# Skap2 Src kinase-associated phosphoprotein 2 in Rattus norvegicus

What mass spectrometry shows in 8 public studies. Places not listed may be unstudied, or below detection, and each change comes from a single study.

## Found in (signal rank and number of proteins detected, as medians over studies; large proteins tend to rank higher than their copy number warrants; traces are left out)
blood | #760 of 1400 (1 study)
spleen | #1200 of 2600 (1 study)
INS-1E cells | #3600 of 10000 (1 study)
spinal cord | #3200 of 7100 (1 study)
NR8383 cells | #3100 of 6000 (1 study)

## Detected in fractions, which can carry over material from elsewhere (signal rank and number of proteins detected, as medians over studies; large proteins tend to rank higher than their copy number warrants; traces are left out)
INS-1E cells, cytoplasm | #1700 of 6800 (1 study)

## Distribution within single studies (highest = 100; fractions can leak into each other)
fractions of INS-1E cells: cytoplasm 100, whole 29, membranes 10, nucleus 3

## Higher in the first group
3 h after oleic acid vs before treatment — lung tissue of rats — 1.9× (n=3)
6 h after oleic acid vs before treatment — lung tissue of rats — 1.8× (n=3)

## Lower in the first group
ATG5 knockout vs wild type — rat PC12 cells (total cell lysate) — 2.8× (n=3)

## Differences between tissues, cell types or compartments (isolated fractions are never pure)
defect callus with scaffold vs contralateral bone, non-diabetic rats, 21 days — femoral bone tissue of rats — 1.8× lower (n=4)
defect callus with scaffold vs contralateral bone, diabetic rats, 21 days — femoral bone tissue of rats — 1.8× lower (n=4)
cytoplasm vs total lysate — Rattus norvegicus INS-1E cells — 2.4× higher (n=3)
membrane fraction vs total lysate — Rattus norvegicus INS-1E cells — 3.4× lower (n=3)
nucleus vs total lysate — Rattus norvegicus INS-1E cells — 9× lower (n=3)